Protein abundance in Vero E6 African green monkey kidney cells immediately after SARS-CoV-2 inoculation [1-265 of 4254]

Vero E6 African green monkey kidney cells were inoculated with SARS-CoV-2 at a multiplicity of infection of 1 for one hour in serum-free medium. They were then lysed straight away, giving the starting point of an infection time course before substantial viral protein production. Whole-cell proteins were labelled with isobaric TMTpro tags before tryptic digestion, so each protein is quantified through its lysine-labelled peptides.

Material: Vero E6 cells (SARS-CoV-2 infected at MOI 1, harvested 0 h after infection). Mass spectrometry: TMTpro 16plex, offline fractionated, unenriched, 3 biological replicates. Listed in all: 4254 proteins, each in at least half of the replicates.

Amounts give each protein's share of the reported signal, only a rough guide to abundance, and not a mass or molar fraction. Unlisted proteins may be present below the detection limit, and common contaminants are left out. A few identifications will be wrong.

1. PLEC (Plectin) [A0A0D9R924] | 1.5%
2. MYH9 (Myosin heavy chain 9) [A0A0D9R6E6] | 0.95%
3. VIM (Vimentin) [A0A0D9RJU1] | 0.69%
4. H3C15 (Histone H3) [A0A0D9SAA1] | 0.45%
5. SPTAN1 (Spectrin alpha, non-erythrocytic 1) [A0A0D9RP68] | 0.39%
6. MSN (Moesin) [A0A0D9RHQ0] | 0.38%
7. LMNA (Lamin A/C) [A0A0D9S4Z6] | 0.35%
8. HSP90AB1 (Heat shock protein 90 alpha family class B member 1) [A0A0D9RJ20] | 0.35%
9. EZR (Ezrin) [A0A0D9RJV9] | 0.32%
10. ENO1 (Enolase 1) [A0A0D9S8Q7] | 0.32%
11. A0A0D9RDR4 (Glyceraldehyde-3-phosphate dehydrogenase) | 0.3%
12. EEF2 (Eukaryotic translation elongation factor 2) [A0A0D9REP7] | 0.28%
13. HSPA8 (Heat shock protein family A (Hsp70) member 8) [A0A0D9S441] | 0.27%
14. HSPA9 (Heat shock protein family A (Hsp70) member 9) [A0A0D9RKY9] | 0.27%
15. PDIA4 (Protein disulfide-isomerase A4) [A0A0D9R3W5] | 0.26%
16. DYNC1H1 (Dynein cytoplasmic 1 heavy chain 1) [A0A0D9RD14] | 0.25%
17. PRKDC (Protein kinase, DNA-activated, catalytic subunit) [A0A0D9RQR8] | 0.25%
18. AKR1C3 (Aldo-keto reductase family 1 member C3) [A0A0D9RN32] | 0.23%
19. HSPA5 (Heat shock protein family A (Hsp70) member 5) [A0A0D9RMF3] | 0.23%
20. RPL24 (Ribosomal protein L24) [A0A0D9R1R4] | 0.22%
21. HDLBP (High density lipoprotein binding protein) [A0A0D9R0F2] | 0.22%
22. RPS3A (40S ribosomal protein S3a) [A0A0D9S1G6] | 0.22%
23. YWHAB (Tyrosine 3-monooxygenase/tryptophan 5-monooxygenase activation protein beta) [A0A0D9RP06] | 0.21%
24. MYH10 (Myosin heavy chain 10) [A0A0D9RDH4] | 0.21%
25. EIF3C (Eukaryotic translation initiation factor 3 subunit C) [A0A0D9R1V0] | 0.2%
26. A0A0D9S3C9 (Ribosomal protein L19) | 0.2%
27. VCL (Vinculin) [A0A0D9R9G7] | 0.2%
28. RPL8 (Ribosomal protein L8) [A0A0D9R787] | 0.2%
29. EIF3A (Eukaryotic translation initiation factor 3 subunit A) [A0A0D9QXL4] | 0.2%
30. RPL13A (Uncharacterized protein) [A0A0D9SCH7] | 0.2%
31. FLNA (Filamin A) [A0A0D9R370] | 0.2%
32. GPI (Glucose-6-phosphate isomerase) [A0A0D9QX89] | 0.2%
33. ALDOA (Fructose-bisphosphate aldolase) [A0A0D9R1H5] | 0.2%
34. TPM1 (Tropomyosin 1) [A0A0D9RIN2] | 0.19%
35. PRPF8 (Pre-mRNA processing factor 8) [A0A0D9RN81] | 0.19%
36. A0A0D9S602 (Ribosomal_L28e domain-containing protein) | 0.19%
37. MKI67 (Marker of proliferation Ki-67) [A0A0D9QWP1] | 0.19%
38. NME2 (Nucleoside diphosphate kinase) [A0A0D9QZN3] | 0.18%
39. HIST3H2A (Histone H2A) [A0A0D9SCL9] | 0.18%
40. TPM3 (Tropomyosin 3) [A0A0D9S5H6] | 0.17%
41. SYNE2 (Spectrin repeat containing nuclear envelope protein 2) [A0A0D9RN25] | 0.17%
42. SPTBN1 (Spectrin beta chain) [A0A0D9RN38] | 0.17%
43. MACF1 (Microtubule actin crosslinking factor 1) [A0A0D9S7P7] | 0.17%
44. PGK1 (Phosphoglycerate kinase) [A0A0D9REC9] | 0.17%
45. A0A0D9SBN8 (S4 RNA-binding domain-containing protein) | 0.17%
46. CLTC (Clathrin heavy chain) [A0A0D9R0N5] | 0.16%
47. A0A0D9RKP7 (PPR_long domain-containing protein) | 0.16%
48. RPS3 (Ribosomal protein S3) [A0A0D9QV93] | 0.16%
49. TLN1 (Talin 1) [A0A0D9RDS4] | 0.16%
50. HSPD1 (Heat shock protein family D (Hsp60) member 1) [A0A0D9RG93] | 0.16%
51. PTBP1 (Polypyrimidine tract binding protein 1) [A0A0D9RJZ5] | 0.16%
52. TPR (Translocated promoter region, nuclear basket protein) [A0A0D9RLG8] | 0.16%
53. PARP1 (Poly(ADP-ribose) polymerase 1) [A0A0D9RUY0] | 0.15%
54. LMNB2 (Lamin B2) [A0A0D9RGH9] | 0.15%
55. ACTN4 (Actinin alpha 4) [A0A0D9QVJ0] | 0.15%
56. NPM1 (Nucleophosmin 1) [A0A0D9RBD8] | 0.15%
57. ALDH1A1 (Aldehyde dehydrogenase 1 family member A1) [A0A0D9R755] | 0.15%
58. GFAP (Glial fibrillary acidic protein) [A0A0D9S0P0] | 0.15%
59. SMC1A (Structural maintenance of chromosomes 1A) [A0A0D9RJF7] | 0.15%
60. SAFB (Scaffold attachment factor B) [A0A0D9RC52] | 0.14%
61. EFHD2 (EF-hand domain family member D2) [A0A0D9S8I7] | 0.14%
62. MAP4 (Microtubule-associated protein) [A0A0D9RTU4] | 0.14%
63. HIST1H2BB (Histone H2B) [A0A0D9SCL8] | 0.14%
64. HNRNPH2 (Heterogeneous nuclear ribonucleoprotein H2) [A0A0D9SAP7] | 0.14%
65. A0A0D9SBE5 (Large ribosomal subunit protein uL3) | 0.14%
66. A0A0D9SA58 (Phosphoglycerate mutase) | 0.14%
67. TUBA1B (Tubulin alpha chain) [A0A0D9R1G5] | 0.14%
68. A0A0D9SD81 (Heat shock protein family A (Hsp70) member 1B) | 0.14%
69. NUMA1 (Nuclear mitotic apparatus protein 1) [A0A0D9QW17] | 0.14%
70. PDIA3 (Protein disulfide-isomerase) [A0A0D9RAM8] | 0.14%
71. A0A0D9SDL6 (Small ribosomal subunit protein eS17) | 0.14%
72. HKDC1 (Hexokinase domain containing 1) [A0A0D9R642] | 0.14%
73. A0A0D9S9U1 (Ribosomal_L7Ae domain-containing protein) | 0.14%
74. ANXA1 (Annexin) [A0A0D9R740] | 0.14%
75. LMAN1 (Lectin, mannose binding 1) [A0A0D9RZZ9] | 0.14%
76. A0A0D9SEF0 (Ribosomal_L18e/L15P domain-containing protein) | 0.14%
77. A0A0D9SAF6 (ADF-H domain-containing protein) | 0.14%
78. SMC3 (Structural maintenance of chromosomes protein) [A0A0D9QYP0] | 0.14%
79. CALR (Calreticulin) [A0A0D9R2H5] | 0.14%
80. UTRN (Utrophin) [A0A0D9RX05] | 0.14%
81. RRM2 (Ribonucleotide reductase regulatory subunit M2) [A0A0D9R4B4] | 0.14%
82. RPS14 (Ribosomal protein S14) [A0A0D9RGJ5] | 0.14%
83. HNRNPM (Heterogeneous nuclear ribonucleoprotein M) [A0A0D9R6L1] | 0.13%
84. CCT2 (Chaperonin containing TCP1 subunit 2) [A0A0D9QW25] | 0.13%
85. CCT8 (Chaperonin containing TCP1 subunit 8) [A0A0D9R9Y5] | 0.13%
86. A0A0D9SC26 (Large ribosomal subunit protein uL22) | 0.13%
87. IQGAP1 (IQ motif containing GTPase activating protein 1) [A0A0D9RWS9] | 0.13%
88. HNRNPC (Heterogeneous nuclear ribonucleoprotein C (C1/C2)) [A0A0D9RVK4] | 0.13%
89. SMARCA5 (SWI/SNF related, matrix associated, actin dependent regulator of chromatin, subfamily a, member 5) [A0A0D9S164] | 0.13%
90. GSN (Gelsolin) [A0A0D9RLH2] | 0.13%
91. RPS19 (Ribosomal protein S19) [A0A0D9S109] | 0.13%
92. A0A0D9RG87 (10 kDa heat shock protein, mitochondrial) | 0.13%
93. SFPQ (Splicing factor proline and glutamine rich) [A0A0D9S7U2] | 0.13%
94. EIF4G1 (Eukaryotic translation initiation factor 4 gamma 1) [A0A0D9RMM1] | 0.12%
95. P4HB (Protein disulfide-isomerase) [A0A0D9S4M6] | 0.12%
96. A0A0D9SCS0 (Large ribosomal subunit protein eL33) | 0.12%
97. XRCC5 (X-ray repair cross-complementing protein 5) [A0A0D9R9Q4] | 0.12%
98. TKT (Transketolase) [A0A0D9RKT4] | 0.12%
99. A0A0D9RMB4 (Large ribosomal subunit protein uL30) | 0.12%
100. LONP1 (Lon protease homolog, mitochondrial) [A0A0D9RC15] | 0.12%
101. RAD50 (Zinc-hook domain-containing protein) [A0A0D9RMV7] | 0.12%
102. NONO (NOPS domain-containing protein) [A0A0D9RG28] | 0.12%
103. PABPC1 (Polyadenylate-binding protein) [A0A0D9RHW7] | 0.12%
104. SLC25A5 (Solute carrier family 25 member 5) [A0A0D9S0H6] | 0.12%
105. NOLC1 (Nucleolar and coiled-body phosphoprotein 1) [A0A0D9QZI5] | 0.12%
106. SUPT16H (SPT16 homolog, facilitates chromatin remodeling subunit) [A0A0D9RVC3] | 0.12%
107. RPL27 (60S ribosomal protein L27) [A0A0D9S1C8] | 0.12%
108. HSP90B1 (Heat shock protein 90 beta family member 1) [A0A0D9S294] | 0.12%
109. PPIA (Peptidyl-prolyl cis-trans isomerase) [A0A0D9RT22] | 0.12%
110. G6PD (Glucose-6-phosphate 1-dehydrogenase) [A0A0D9R328] | 0.12%
111. DDX23 (DEAD-box helicase 23) [A0A0D9R1P7] | 0.12%
112. TALDO1 (Transaldolase) [A0A0D9RE68] | 0.11%
113. A0A0D9RNT7 (Ubiquitin-like domain-containing protein) | 0.11%
114. PRDX6 (Peroxiredoxin 6) [A0A0D9RH37] | 0.11%
115. STAT1 (Signal transducer and activator of transcription) [A0A0D9RIE1] | 0.11%
116. EEF1G (Eukaryotic translation elongation factor 1 gamma) [A0A0D9R2K9] | 0.11%
117. HNRNPK (Heterogeneous nuclear ribonucleoprotein K) [A0A0D9R5A7] | 0.11%
118. SF3B1 (Splicing factor 3b subunit 1) [A0A0D9RGG4] | 0.11%
119. A0A0D9RKX5 (SET nuclear proto-oncogene) | 0.11%
120. A0A0D9S890 (Large ribosomal subunit protein uL5) | 0.11%
121. RRBP1 (Ribosome binding protein 1) [A0A0D9RGV0] | 0.11%
122. A0A0D9RN36 (60S ribosomal protein L29) | 0.11%
123. RPL26 (Ribosomal protein L26) [A0A0D9RDI7] | 0.11%
124. KIF5B (Kinesin-like protein) [A0A0D9RGR4] | 0.11%
125. RPL14 (Ribosomal_L14e domain-containing protein) [A0A0D9RWG7] | 0.11%
126. EIF3D (Eukaryotic translation initiation factor 3 subunit D) [A0A0D9R6B6] | 0.11%
127. A0A0D9S9M0 (Actin, cytoplasmic 1) | 0.11%
128. MCM6 (DNA helicase) [A0A0D9RUU0] | 0.11%
129. A0A0D9QZV2 (IF rod domain-containing protein) | 0.11%
130. CCT4 (T-complex protein 1 subunit delta) [A0A0D9RQ73] | 0.11%
131. LRRC59 (Leucine rich repeat containing 59) [A0A0D9QZD3] | 0.11%
132. TCP1 (T-complex 1) [A0A0D9RJC0] | 0.11%
133. A0A0D9S9G7 (Ribosomal protein L37) | 0.11%
134. HNRNPUL2 (Heterogeneous nuclear ribonucleoprotein U-like protein 2) [A0A0D9R300] | 0.11%
135. RNF213 (Ring finger protein 213) [A0A0D9S4D0] | 0.11%
136. ACACA (Acetyl-CoA carboxylase alpha) [A0A0D9R188] | 0.11%
137. TUBB (Tubulin beta chain) [A0A0D9R7E7] | 0.11%
138. HINT1 (Histidine triad nucleotide binding protein 1) [A0A0D9RNF6] | 0.11%
139. SNRNP200 (Small nuclear ribonucleoprotein U5 subunit 200) [A0A0D9RXR5] | 0.11%
140. KTN1 (Kinectin 1) [A0A0D9RQ20] | 0.11%
141. A0A0D9SB72 (Large ribosomal subunit protein uL11) | 0.11%
142. CAST (Calpastatin) [A0A0D9RPB8] | 0.1%
143. PPL (Periplakin) [A0A0D9R981] | 0.1%
144. RPL30 (Ribosomal protein L30) [A0A0D9RIV1] | 0.1%
145. A0A0D9SBL4 (S10_plectin domain-containing protein) | 0.1%
146. TRAP1 (TNF receptor associated protein 1) [A0A0D9RC11] | 0.1%
147. CAVIN1 (Caveolae associated protein 1) [A0A0D9S1T8] | 0.1%
148. IMMT (MICOS complex subunit MIC60) [A0A0D9RUQ5] | 0.1%
149. ATP5F1A (ATP synthase subunit alpha) [A0A0D9RZE8] | 0.1%
150. MTHFD1 (Methylenetetrahydrofolate dehydrogenase, cyclohydrolase and formyltetrahydrofolate synthetase 1) [A0A0D9RMX2] | 0.1%
151. STIP1 (Stress induced phosphoprotein 1) [A0A0D9R3L1] | 0.1%
152. RPL18A (60S ribosomal protein L18a) [A0A0D9QZI9] | 0.1%
153. SNRPD2 (Small nuclear ribonucleoprotein Sm D2) [A0A0D9S1Z5] | 0.1%
154. ABCF1 (ATP binding cassette subfamily F member 1) [A0A0D9R786] | 0.1%
155. A0A0D9RX68 (PC4 domain-containing protein) | 0.1%
156. NIBAN2 (Niban apoptosis regulator 2) [A0A0D9RMR2] | 0.1%
157. PRPF6 (Pre-mRNA processing factor 6) [A0A0D9RVW9] | 0.1%
158. PRDX4 (Peroxiredoxin 4) [A0A0D9RPJ9] | 0.1%
159. A0A0D9RFF7 (40S ribosomal protein S4) | 0.099%
160. SERPINH1 (Serpin family H member 1) [A0A0D9QV84] | 0.099%
161. SERPINE1 (Serpin family E member 1) [A0A0D9RZJ3] | 0.099%
162. A0A0D9SCE0 (Large ribosomal subunit protein eL21) | 0.098%
163. HMGA1 (High mobility group AT-hook 1) [A0A0D9RBN4] | 0.098%
164. CACYBP (Calcyclin binding protein) [A0A0D9RHH5] | 0.098%
165. DST (Dystonin) [A0A0D9RLP2] | 0.098%
166. AKR1B1 (Aldo-keto reductase family 1 member B) [A0A0D9RAH5] | 0.098%
167. RARS (Arginyl-tRNA synthetase) [A0A0D9RCR5] | 0.097%
168. MATR3 (Matrin-3) [A0A0D9RKW3] | 0.097%
169. TARS (Threonyl-tRNA synthetase) [A0A0D9RX61] | 0.096%
170. NAA15 (N(alpha)-acetyltransferase 15, NatA auxiliary subunit) [A0A0D9S0X6] | 0.096%
171. EPRS (Glutamyl-prolyl-tRNA synthetase) [A0A0D9RTB5] | 0.095%
172. ANLN (Anillin actin binding protein) [A0A0D9RR91] | 0.095%
173. CCT6A (Chaperonin containing TCP1 subunit 6A) [A0A0D9RUB7] | 0.095%
174. GTPBP4 (Nucleolar GTP-binding protein 1) [A0A0D9RNP3] | 0.095%
175. CLTB (Clathrin light chain) [A0A0D9RAG9] | 0.095%
176. A0A0D9SAV7 (Ribosomal_L16 domain-containing protein) | 0.094%
177. NARS (Asparaginyl-tRNA synthetase) [A0A0D9RZX9] | 0.094%
178. A0A0D9S6R4 (Ribosomal_L18_c domain-containing protein) | 0.093%
179. AHCY (Adenosylhomocysteinase) [A0A0D9RI59] | 0.092%
180. DDX5 (DEAD-box helicase 5) [A0A0D9QVI6] | 0.092%
181. RPL9 (Ribosomal protein L9) [A0A0D9RWJ3] | 0.092%
182. ACTR2 (Actin-related protein 2) [A0A0D9RQK6] | 0.092%
183. DPYSL3 (Dihydropyrimidinase like 3) [A0A0D9RIB0] | 0.092%
184. KHDRBS1 (KH RNA binding domain containing, signal transduction associated 1) [A0A0D9S7Y1] | 0.091%
185. GARS (Glycyl-tRNA synthetase) [A0A0D9RQ19] | 0.091%
186. ACO2 (Aconitate hydratase, mitochondrial) [A0A0D9R0H6] | 0.09%
187. DDX56 (DEAD-box helicase 56) [A0A0D9RSY3] | 0.09%
188. ABCB1 (ATP binding cassette subfamily B member 1) [A0A0D9RIY5] | 0.09%
189. PRKCSH (Protein kinase C substrate 80K-H) [A0A0D9R358] | 0.09%
190. RPS21 (40S ribosomal protein S21) [A0A0D9RTZ1] | 0.089%
191. A0A0D9S9I8 (60S ribosomal protein L13) | 0.089%
192. CCT3 (T-complex protein 1 subunit gamma) [A0A0D9S4W9] | 0.089%
193. PES1 (Pescadillo homolog) [A0A0D9RA18] | 0.089%
194. GDI2 (Rab GDP dissociation inhibitor) [A0A0D9RMH4] | 0.088%
195. SRSF1 (Serine/arginine-rich splicing factor 1) [A0A0D9R014] | 0.088%
196. ARHGDIA (Rho GDP dissociation inhibitor alpha) [A0A0D9S4M8] | 0.088%
197. CDC37 (Cell division cycle 37) [A0A0D9R4G5] | 0.088%
198. AARS (Alanyl-tRNA synthetase) [A0A0D9QWS4] | 0.088%
199. TBCD (Tubulin folding cofactor D) [A0A0D9S509] | 0.087%
200. PFAS (Phosphoribosylformylglycinamidine synthase) [A0A0D9RDP7] | 0.087%
201. SRSF9 (Serine and arginine rich splicing factor 9) [A0A0D9S4J2] | 0.086%
202. PYGL (Alpha-1,4 glucan phosphorylase) [A0A0D9RRG2] | 0.086%
203. PFKP (ATP-dependent 6-phosphofructokinase) [A0A0D9RNE3] | 0.085%
204. DDX39A (DExD-box helicase 39A) [A0A0D9R1Z7] | 0.084%
205. KPNB1 (Karyopherin subunit beta 1) [A0A0D9S3K2] | 0.084%
206. PDCD6IP (BRO1 domain-containing protein) [A0A0D9RAF7] | 0.084%
207. UBA1 (Ubiquitin like modifier activating enzyme 1) [A0A0D9RMJ4] | 0.084%
208. MYBBP1A (MYB binding protein 1a) [A0A0D9RL55] | 0.083%
209. A0A0D9RI07 (Annexin) | 0.083%
210. CCT5 (Chaperonin containing TCP1 subunit 5) [A0A0D9RXL9] | 0.083%
211. CEP170 (Centrosomal protein 170) [A0A0D9RAG1] | 0.083%
212. RPS13 (Ribosomal protein S13) [A0A0D9QXK1] | 0.083%
213. MYLK (Myosin light chain kinase) [A0A0D9R5H3] | 0.083%
214. EFTUD2 (Elongation factor Tu GTP binding domain containing 2) [A0A0D9S0P9] | 0.082%
215. ATAD3A (ATPase family AAA domain containing 3A) [A0A0D9S8X5] | 0.082%
216. HSPH1 (Heat shock protein family H (Hsp110) member 1) [A0A0D9RZC5] | 0.082%
217. PNPT1 (Polyribonucleotide nucleotidyltransferase 1) [A0A0D9RP20] | 0.082%
218. LRP1 (LDL receptor related protein 1) [A0A0D9QY32] | 0.082%
219. SMC2 (Structural maintenance of chromosomes protein) [A0A0D9RFT6] | 0.082%
220. CAPZB (F-actin-capping protein subunit beta) [A0A0D9S8D8] | 0.082%
221. RPS29 (Small ribosomal subunit protein uS14) [A0A0D9RRX9] | 0.081%
222. RSL1D1 (Ribosomal L1 domain containing 1) [A0A0D9R7C2] | 0.081%
223. PPP1R12A (Protein phosphatase 1 regulatory subunit) [A0A0D9QVC9] | 0.081%
224. HADHA (Hydroxyacyl-CoA dehydrogenase trifunctional multienzyme complex subunit alpha) [A0A0D9R8Q2] | 0.081%
225. ANXA5 (Annexin) [A0A0D9QUP4] | 0.081%
226. ITGB1 (Integrin beta) [A0A0D9RG78] | 0.081%
227. MCM2 (DNA helicase) [A0A0D9R7Y0] | 0.081%
228. MRPS9 (Mitochondrial ribosomal protein S9) [A0A0D9RWY1] | 0.081%
229. SART1 (Spliceosome associated factor 1, recruiter of U4/U6.U5 tri-snRNP) [A0A0D9R6V3] | 0.08%
230. A0A0D9S9R6 (COX6C domain-containing protein) | 0.08%
231. KHSRP (KH-type splicing regulatory protein) [A0A0D9RB84] | 0.08%
232. COPA (Coatomer subunit alpha) [A0A0D9S3P5] | 0.08%
233. RPS5 (Ribosomal protein S5) [A0A0D9S6D9] | 0.08%
234. ANXA4 (Annexin) [A0A0D9RRC2] | 0.079%
235. UBA2 (SUMO-activating enzyme subunit 2) [A0A0D9QX54] | 0.079%
236. GTF2I (General transcription factor IIi) [A0A0D9S030] | 0.079%
237. HYOU1 (Hypoxia up-regulated 1) [A0A0D9S3R1] | 0.079%
238. HNRNPU (Heterogeneous nuclear ribonucleoprotein U) [A0A0D9RA32] | 0.078%
239. A0A0D9SAC9 (Small ribosomal subunit protein eS28) | 0.078%
240. HIP1 (Huntingtin interacting protein 1) [A0A0D9RZY4] | 0.077%
241. RPS16 (Ribosomal protein S16) [A0A0D9QV09] | 0.077%
242. DNM2 (Dynamin 2) [A0A0D9R3Q2] | 0.077%
243. ATP2A2 (Calcium-transporting ATPase) [A0A0D9S3D7] | 0.076%
244. TMED9 (Transmembrane p24 trafficking protein 9) [A0A0D9R8P2] | 0.076%
245. SEC31A (SEC31 homolog A, COPII coat complex component) [A0A0D9QWQ0] | 0.076%
246. DNAJB11 (J domain-containing protein) [A0A0D9RNR3] | 0.076%
247. ST13 (ST13 Hsp70 interacting protein) [A0A0D9R0N8] | 0.075%
248. ACLY (ATP citrate lyase) [A0A0D9S2A5] | 0.075%
249. THRAP3 (Thyroid hormone receptor associated protein 3) [A0A0D9S7S6] | 0.075%
250. DHX9 (DExH-box helicase 9) [A0A0D9RJE1] | 0.074%
251. SRRT (Serrate, RNA effector molecule) [A0A0D9RZH5] | 0.074%
252. CTTN (Cortactin) [A0A0D9RAH6] | 0.074%
253. CTNNA1 (Catenin alpha 1) [A0A0D9RKY1] | 0.074%
254. GSTP1 (Glutathione S-transferase pi 1) [A0A0D9R8K4] | 0.074%
255. FAM50A (Family with sequence similarity 50 member A) [A0A0D9RYQ4] | 0.074%
256. A0A0D9SD09 (Histone H4) | 0.074%
257. A0A0D9RL86 (60S ribosomal protein L4) | 0.074%
258. FLNB (Filamin B) [A0A0D9RIF8] | 0.074%
259. A0A0D9SDK6 (Annexin) | 0.073%
260. HIST1H1B (Histone cluster 1 H1 family member b) [A0A0D9SCJ9] | 0.073%
261. ZMAT2 (Zinc finger matrin-type 2) [A0A0D9RJM9] | 0.073%
262. GLUD1 (ELFV_dehydrog domain-containing protein) [A0A0D9RBJ0] | 0.072%
263. CLTA (Clathrin light chain A) [A0A0D9RE73] | 0.072%
264. A0A0D9R0E9 (Ribonucloprotein) | 0.072%
265. A0A0D9RAQ7 (MICOS complex subunit) | 0.072%

Cytoskeletal proteins dominate the top, led by plectin, non-muscle myosin 9 and vimentin, together with spectrin, moesin and lamin A/C. Translation factors, ribosomal proteins and chaperones are also prominent. The proliferation marker Ki-67 ranks highly, as expected for dividing cultured cells.